**Danio rerio tktb transketolase**

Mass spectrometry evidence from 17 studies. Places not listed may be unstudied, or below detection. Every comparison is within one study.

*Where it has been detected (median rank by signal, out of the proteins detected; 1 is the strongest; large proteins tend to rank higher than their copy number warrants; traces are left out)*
PAC2 cells  #53 of 6400 (1 study)
sperm  #47 of 4700 (1 study)
testis  #48 of 1100 (1 study)
liver  #92 of 700 (1 study)
gut  #79 of 480 (1 study)
embryo  #150 of 1500 (3 studies, 77 to 170)
eye  #190 of 1700 (2 studies, 140 to 230)
atrium  #350 of 5300 (1 study)
larval trunk  #400 of 5700 (1 study)
endothelial cells  #270 of 2000 (1 study)
telencephalon  #190 of 700 (1 study)
ventricle  #530 of 5000 (1 study)
medulla oblongata  #230 of 580 (1 study)
tectum and habenula  #270 of 720 (1 study)
gastrointestinal tract  #440 of 1700 (1 study)
heart  #490 of 1200 (1 study)

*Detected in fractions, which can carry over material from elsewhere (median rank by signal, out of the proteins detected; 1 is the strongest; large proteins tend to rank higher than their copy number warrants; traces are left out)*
lens, nucleus  #130 of 1500 (1 study)
lens, cortex  #170 of 1600 (1 study)
retina photoreceptors, outer segments  #250 of 1000 (1 study)
skeletal muscle, mitochondria  #260 of 1100 (1 study)

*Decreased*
zebrafish PAC2 embryonic cell line cultured cells | day 28 (late stationary phase) vs day 4 (early exponential phase) | 2.1x (n=3)
zebrafish PAC2 embryonic cell line cultured cells | day 18 (early stationary phase) vs day 7 (mid-exponential phase) | 1.6x (n=3)